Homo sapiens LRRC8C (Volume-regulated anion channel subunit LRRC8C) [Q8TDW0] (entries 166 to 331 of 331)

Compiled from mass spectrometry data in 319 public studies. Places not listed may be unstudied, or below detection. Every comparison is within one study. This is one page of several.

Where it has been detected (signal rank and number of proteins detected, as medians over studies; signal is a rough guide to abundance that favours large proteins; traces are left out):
• HFFF-TERT fibroblasts (Homo sapiens with Human betaherpesvirus 5): no. 4100 of 6200 (1 study)
• glioma stem cells: no. 4400 of 7000 (1 study)
• MEG-01 cells: no. 4500 of 7300 (2 studies, 4300 to 4700)
• cultured adipocytes: no. 4100 of 6000 (1 study)
• 293T cells: no. 4600 of 7600 (1 study)
• D283 Med cells: no. 5200 of 9600 (1 study)
• JJN-3 cells: no. 4900 of 8400 (1 study)
• 293T cells (Homo sapiens with Severe acute respiratory syndrome coronavirus 2): no. 4600 of 7600 (1 study)
• induced pluripotent stem cells: no. 4600 of 7100 (1 study)
• cancer cell lines: no. 4400 of 6600 (1 study)
• A549 cells (Homo sapiens with Influenza A virus): no. 5000 of 8600 (1 study)
• HMy2.C1R cells: no. 4800 of 7700 (1 study)
• HaCaT cells: no. 5000 of 8400 (3 studies, 3100 to 5500)
• HFFF2 cells: no. 4500 of 6700 (1 study)
• melanoma cells: no. 4800 of 7400 (1 study)
• head and neck squamous cell carcinoma tumor: no. 5400 of 9200 (1 study)
• SaOS-2 cells: no. 4800 of 7000 (1 study)
• mesangial cells: no. 4700 of 6800 (1 study)
• colorectal tumor: no. 5800 of 10000 (1 study)
• Huh7 cells (Homo sapiens with Severe acute respiratory syndrome coronavirus 2): no. 5100 of 7600 (1 study)
• kidney tubular epithelial cells: no. 5700 of 9200 (1 study)
• MDA-MB-468 cells: no. 6200 of 11000 (1 study)
• NCI-H2030 cells: no. 5300 of 7900 (1 study)
• lentoid bodies: no. 5600 of 8700 (1 study)
• Jurkat cells: no. 5500 of 8400 (3 studies, 3400 to 5800)
• KCNR cells: no. 5700 of 8700 (1 study)
• Huh7 cells: no. 5800 of 9200 (2 studies, 5100 to 6600)
• Merkel cell carcinoma xenograft tumor (Homo sapiens with Mus musculus): no. 6300 of 11000 (1 study)
• NCI-H660 cells: no. 6000 of 9500 (1 study)
• leukemic stem/progenitor cells: no. 5500 of 7800 (1 study)
• HepG2 cells: no. 5900 of 8900 (2 studies, 5300 to 6400)
• HEK293 Flp-In cells: no. 5700 of 8400 (1 study)
• iPSC-derived cardiomyocytes: no. 6900 of 11000 (1 study)
• LS180 cells: no. 6800 of 11000 (1 study)
• lymphoma cell lines: no. 6300 of 9100 (1 study)

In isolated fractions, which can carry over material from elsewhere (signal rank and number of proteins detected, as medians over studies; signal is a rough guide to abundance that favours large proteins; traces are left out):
• SH-SY5Y cells, cell surface: no. 27 of 2300 (1 study)
• REH cells, cell surface: no. 60 of 2300 (1 study)
• B-ALL cell lines, cell surface: no. 49 of 750 (1 study)
• RS4;11 cells, cell surface: no. 110 of 2600 (1 study)
• TOM-1 cells, cell surface: no. 120 of 2300 (1 study)
• SEM cells, cell surface: no. 130 of 2400 (1 study)
• BEL-1 cells, cell surface: no. 140 of 2300 (1 study)
• KOPN-8 cells, cell surface: no. 140 of 2100 (1 study)
• SUP-B15 cells, cell surface: no. 160 of 2300 (1 study)
• EBV B lymphoblastoid cells, cell surface: no. 180 of 2700 (1 study)
• HF-TERT fibroblasts, cell surface (Homo sapiens with human cytomegalovirus): no. 150 of 1700 (1 study)
• plasma cells, cell surface: no. 210 of 3500 (1 study)
• BV-173 cells, cell surface: no. 220 of 2500 (1 study)
• myeloma cell lines, cell surface: no. 160 of 850 (1 study)
• OVCAR-8 cells, cell surface: no. 210 of 1300 (1 study)
• pancreatic stellate cells, cell surface: no. 260 of 1800 (1 study)
• ARH-77 cells, cell surface: no. 330 of 2500 (1 study)
• L363 cells, cell surface: no. 470 of 3000 (1 study)
• RPMI 8226 cells, cell surface: no. 620 of 3400 (1 study)
• P493-6 cells, membranes: no. 580 of 2700 (1 study)
• AMO-1 cells, cell surface: no. 600 of 2600 (1 study)
• T128 cells, cell surface: no. 610 of 2800 (1 study)
• MM.1S cells, cell surface: no. 650 of 2900 (1 study)
• SH-SY5Y cells, mitochondria: no. 680 of 3000 (1 study)
• SK-N-BE(2)-C cells, plasma membrane: no. 970 of 4900 (1 study)
• fibroblasts, organelles: no. 1200 of 6700 (1 study)
• neuroblastoma xenograft, plasma membrane: no. 950 of 4200 (1 study)
• N/TERT keratinocytes, cell surface: no. 780 of 2800 (1 study)
• fibroblasts, organelles (Homo sapiens with Murine respirovirus): no. 1200 of 6700 (1 study)
• HEK293T cells, REEP5-positive ER membrane vesicles: no. 950 of 3700 (1 study)
• NBL-S cells, plasma membrane: no. 1100 of 4800 (1 study)
• PC-3 cells, membranes: no. 1100 of 4600 (1 study)
• cerebral cortex, microvessels: no. 1300 of 6100 (1 study)
• NB-EBC1 cells, plasma membrane: no. 1300 of 5000 (1 study)
• IMR-5 cells, plasma membrane: no. 1300 of 4500 (1 study)
• fibroblasts, nucleus: no. 1900 of 6600 (1 study)

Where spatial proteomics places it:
• plasma membrane: Flp-In 293 cells, MRC-5 cells, HFFF2 cells, U2OS cells, HCC827 cells, NCI-H322 cells, U251 cells, HEK293 cells, iNeurons
• endoplasmic reticulum: MRC-5 cells, fibroblasts, THP-1 cells

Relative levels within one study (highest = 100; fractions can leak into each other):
• thyroid cancer cells 100, pleura cancer cell lines 66, upper aerodigestive tract cancer cell lines 53, esophagus cancer cell lines 52, down to prostate cancer cell lines 16
• HBMEC/ciB cells plasma membrane 100, HBMEC/ciB cells crude membranes 54, hCMEC/D3 cells plasma membrane 40, hCMEC/D3 cells crude membranes 19
• HCC70 cells 100, HCC1569 cells 69, HCC1937 cells 48, BT-549 cells 44, down to MCF7 cells 26
• HCC2157 cells 100, HCC1599 cells 54, MDA-MB-231 cells 38, MDA-MB-468 cells 35, down to MDA-MB-453 cells 27
• liver sinusoidal endothelial cells 100, Kupffer cells 88, hepatic stellate cells 10
• RKO cells 100, HT-29 cells 60, induced pluripotent stem cells 31
• REH cells cell surface 100, TOM-1 cells cell surface 57, SEM cells cell surface 45, RS4;11 cells cell surface 36, down to BV-173 cells cell surface 19
• MM1 cells 100, MV4-11 cells 72, ML-2 cells 71, MOLM-13 cells 67, down to KG-1a cells 2
• NALL-1 cells 100, COG-LL-355h cells 98, SUP-B15 cells 90, NALM-6 cells 84, down to MOLT-14 cells 22
• HUVEC 100, iPSC-derived endothelial cells 29
• SK-N-AS cells 100, CAL-33 cells 76, HEK293T cells 33, Jurkat cells 25
• LPS141 cells 100, BLM cells 91, A431 cells 60, NCI-H2030 cells 32, down to Jurkat cells 9
• astrocytes membranes 100, GIN8 cells membranes 58
• NOMO-1 cells 100, K562 cells 17, MOLM-16 cells 11
• fractions of HEK293T cells: REEP5-positive ER membrane vesicles 100, microsomes 20, whole 7
• fractions of HEK293T cells: SEC61b-positive ER membrane vesicles 100, microsomes 34, whole 22
• fractions of MDA-MB-231 cells: motile vesicles 100, large extracellular vesicles 75, blebbisomes 43, small extracellular vesicles 22

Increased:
• primary B cells isolated from human peripheral blood and cultured; EBV infection (4 days) vs uninfected: 2x (n=3)
• chromatin fraction of human BLaER1 cells; 24 h after induction vs uninduced, both DMSO vehicle: 2.3x (n=3)
• primary human coronary artery endothelial cells cultured for 7 days; 1% O2 vs 20% O2 for 7 days: 2.5x (n=5)
• normal human epidermal keratinocytes cultured from neonatal foreskin; Q-VD-OPh vs DMSO vehicle: 2x (n=3)
• human HFF-1 foreskin fibroblasts; HCMV infection (48 h) vs mock, in ZAP knockout cells: 1.6x (n=4)
• H9 human embryonic stem cells differentiating into induced neurons by NGN2 induction; day 1 vs day 0 of neuronal differentiation: 3.4x (n=2)
• H9 human embryonic stem cells differentiating into induced neurons by NGN2 induction; day 2 vs day 0 of neuronal differentiation: 5.6x (n=2)
• H9 human embryonic stem cells differentiating into induced neurons by NGN2 induction; day 4 vs day 0 of neuronal differentiation: 3.7x (n=2)
• H9 human embryonic stem cells differentiating into induced neurons by NGN2 induction; day 6 vs day 0 of neuronal differentiation: 2.9x (n=2); this study has 3 more such comparisons
• human iPSC-derived (KOLF2.1J) neurons differentiated for 21 days; HSV-1 (MOI 0.1, 5 days) vs mock infection: 1.6x (n=3)
• human iPSC-derived (KOLF2.1J) neurons differentiated for 21 days; HSV-1 (MOI 1, 5 days) vs mock infection: 1.6x (n=3)
• lysosomes isolated by Lyso-IP from human K562 CRISPRi cells (total lysosomal extract); ATP6V1E1 knockdown vs non-targeting control: 1.6x (n=3)
• membrane proteins from human lung adenocarcinoma cell lines; CL1-5 cell line vs CL1-0 cell line: 2.7x (n=3)
• human MCF10A cells; TGF-β1 (10 days) vs untreated: 1.8x (n=2)
• in vitro polarized macrophages derived from blood monocytes of healthy donors; M1 polarization (LPS + IFN-gamma) vs M2 polarization (IL-4 + IL-13): 2.7x (n=3)
• human PaTu-8902 pancreatic cancer cells; 500 nM brequinar (7 days) vs DMSO: 1.5x (n=3)
• human PaTu-8902 pancreatic cancer cells; 5 uM brequinar (7 days) vs DMSO: 1.6x (n=3)
• human induced pluripotent stem cell-derived retinal pigment epithelium monolayers; 12 h after enzymatic dissociation vs undissociated monolayer: 1.5x (n=3)
• human induced pluripotent stem cell-derived retinal pigment epithelium monolayers; 48 h after enzymatic dissociation vs undissociated monolayer: 1.5x (n=3)
• human SH-SY5Y neuroblastoma cells; FT671 vs DMSO, undifferentiated: 2.3x (n=3)
• human SH-SY5Y neuroblastoma cells; retinoic acid in 10% FBS for 6 days vs undifferentiated: 2x (n=3)
• human SH-SY5Y neuroblastoma cells; retinoic acid then retinoic acid plus TPA in 10% FBS for 6 days vs undifferentiated: 2.1x (n=3)
• human THP-1 cells; Semliki Forest virus infection vs mock: 1.5x (n=4)
• PMA-differentiated human THP-1 macrophages; MVA infection (12 h) vs mock-infected (12 h): 1.5x (n=2)
• PMA-differentiated human THP-1 macrophages; MVA infection with cytosine arabinoside (12 h) vs mock-infected (12 h): 1.4x (n=2)
• human U1 promonocytic cells latently infected with HIV-1; DON plus prostratin vs untreated: 1.3x (n=3)

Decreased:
• human A549 lung adenocarcinoma cells; dexamethasone (1 µM, 48 h) vs untreated: 4.9x (n=4)
• surgically resected breast tissue from patients with triple-negative breast cancer; triple-negative breast tumor vs matched adjacent non-tumor tissue: 1.7x (n=9)
• human HT29 colorectal cancer cells; PHD2 and GSTP1 double knockout vs control: 1.7x (n=3)
• proliferative early-passage human IMR90 lung fibroblasts; DMAG-17 (3 days) vs untreated: 1.9x (n=3)
• decellularized extracellular matrix deposited by iPSC-derived cardiac fibroblasts; pro-fibrotic conditions (no bFGF, higher seeding density) vs control (bFGF): quantified only in Control (n=3)
• human K029A melanoma cells; chronic BRAF-inhibitor resistant vs parental, both DMSO-treated: 1.4x (n=3)
• monocyte-derived myeloid cells from healthy human blood donors vs monocytes from healthy human blood donors; M1 macrophages vs monocytes: 3.4x (n=3)
• human MDA-MB-231 breast cancer cells; PLXNB2 siRNA knockdown vs control siRNA, both as clusters: 1.5x (n=3)
• human MDA-MB-231 breast cancer cells; palbociclib (7 days) vs DMSO, serum-free medium for the last 24 h: 1.3x (n=3)
• human MDA-MB-231 triple-negative breast cancer cells; radioresistant vs parental (radiosensitive): 1.9x (n=3)
• primary human monocyte-derived macrophages differentiated in vitro from blood CD14+ monocytes; M2a (M-CSF, then IL-4 and IL-13) vs M1 (GM-CSF, then LPS and IFN-γ): quantified only in M1 (n=4)
• human NB1 neuroblastoma cells; ALKAL2 with lorlatinib vs ALKAL2 alone, 24 h: 1.7x (n=2)
• human pancreatic ductal adenocarcinoma cells; JWJ-01-306 (5 days) vs DMSO: 1.6x (n=3)
• in vitro differentiated human SGBS adipocytes; rosiglitazone vs DMSO (8 days): 2.8x (n=3)
• in vitro differentiated human SGBS adipocytes; 10 µM TBBPA vs DMSO (8 days): 3x (n=4)
• in vitro differentiated human SGBS adipocytes; 10 µM TBBPS vs DMSO (8 days): 2.3x (n=4)
• in vitro differentiated human SGBS adipocytes; 10 µM TCBPA vs DMSO (8 days): 3.1x (n=4)
• in vitro differentiated human SGBS adipocytes; 10 µM TCBPS vs DMSO (8 days): 1.8x (n=4)
• human SH-SY5Y neuroblastoma cells; differentiated vs undifferentiated, wild type: 2.7x (n=3)
• human SH-SY5Y neuroblastoma cells; differentiation for 10 days vs undifferentiated, wild type: 1.5x (n=3)
• human U251 glioblastoma cells under continuous temozolomide treatment; temozolomide for 6 days vs untreated: 1.8x (n=5)
• human U251 glioblastoma cells under continuous temozolomide treatment; temozolomide for 10 days vs untreated: 2.4x (n=5)
• human UM-Chor1 chordoma cells expressing Cas9; TBXT-inhibiting DARPin D4 vs control DARPin E3_5, both with non-targeting sgRNA: 1.7x (n=3)

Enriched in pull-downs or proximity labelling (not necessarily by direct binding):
• PhastID proximity-labeling streptavidin pull-downs from human A549 cells; wild-type KRAS PhastID pull-down vs no-bait control: quantified only in KRAS WT bait (n=3)
• PhastID proximity-labeling streptavidin pull-downs from human A549 cells; KRAS G12C PhastID pull-down vs no-bait control: quantified only in KRAS G12C bait (n=3)
• streptavidin pull-downs of surface proximity-biotinylated proteins from human BLM melanoma cells; anti-PD-L1 proximity biotinylation pull-down vs IgG1 isotype control: 4.1x (n=3)
• RNA pull-downs from nuclear extract of human cultured cells; modified AMANZI A RNA pull-down vs sense control RNA pull-down: quantified only in AMANZI A modified (n=3)
• RNA pull-downs from nuclear extract of human cultured cells; unmodified AMANZI A RNA pull-down vs sense control RNA pull-down: quantified only in AMANZI A unmodified (n=3)
• RNA pull-downs from nuclear extract of human cultured cells; AMANZI G RNA pull-down vs sense control RNA pull-down: quantified only in AMANZI G (n=3)
• cell surface of human 293T cells; biotinylated glycoproteins vs non-biotinylated background, parental cells: 420x (n=4)
• cell surface of human 293T cells; biotinylated glycoproteins vs non-biotinylated background, TECPR2 mutant cells: 870x (n=4)
• streptavidin pull-downs from ER membrane fractions of human HEK293T cells treated with oleic acid; TurboID-TMEM120A vs TurboID-NES: 4.6x (n=3)
• streptavidin pull-downs of biotinylated proteins from human HEK293 T-REx cells expressing miniTurboID-V5; PRICKLE3 miniTurboID vs miniTurboID alone: 5.3x (n=5)
• anti-AAK1 immunoprecipitates from human hTERT RPE1 cells; anti-AAK1 IP from wild-type vs AAK1 knockout cells: 55x (n=4)
• biotin-neutravidin enrichments of photo-crosslinked, clicked proteins from human SJSA-1 osteosarcoma cells; probe PP-2 vs parent compound without probe: quantified only in probe (n=4)
• BioID proximity-labelled proteins from human T-REx HEK293 cells; NS4A BioID vs negative control: 11x (n=4)

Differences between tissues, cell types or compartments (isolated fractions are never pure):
• Homo sapiens CD4+ T cells; membrane/organelle fraction vs cytosol, resting cells: 2.9x higher (n=3)
• cortical brain tissue of healthy adult humans; isolated cerebral vessels vs bulk cortical tissue: 7x higher (n=4)
• Homo sapiens HBMEC/ciB cells; plasma membrane vs crude membrane in HBMEC/ciB cells: 1.8x higher (n=3)
• Homo sapiens plasma membrane; HBMEC/ciB vs hCMEC/D3 plasma membrane: 2.5x higher (n=3)
• Homo sapiens hCMEC/D3 cells; plasma membrane vs crude membrane in hCMEC/D3 cells: 1.9x higher (n=3)
• human HEK293T cells expressing cleavable epitope-tagged REEP5; microsomes vs cell lysate: 2.4x higher (n=3)
• human HEK293T cells expressing cleavable epitope-tagged SEC61b; microsomes vs cell lysate: 1.5x higher (n=3)
• Homo sapiens; HT-29 cells vs iPSCs: 1.8x higher (n=3)
• extracellular vesicles from human MDA-MB-231 breast cancer cells; MoVes vs small EVs: 4.6x higher (n=3)
• human neural stem cells; nucleus vs cytosol: 2.4x higher (n=4)
• Homo sapiens; RKO cells vs iPSCs: 3x higher (n=3)
• Homo sapiens trophectoderm stem cells; extracellular vesicles vs whole cell lysate: quantified only in EVs (n=6)
• Homo sapiens; whole adipose tissue vs stromal vascular fraction: 1.6x lower (n=7)

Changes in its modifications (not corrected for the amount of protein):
• K239 GlyGly(K) remnant of ubiquitin and ISG15 conjugation (Q8TDW0): lipid droplets isolated from oleic acid-treated, Mycobacterium tuberculosis-infected human THP-1 macrophages; ISG15 knockdown vs control: 2.1x higher (n=3)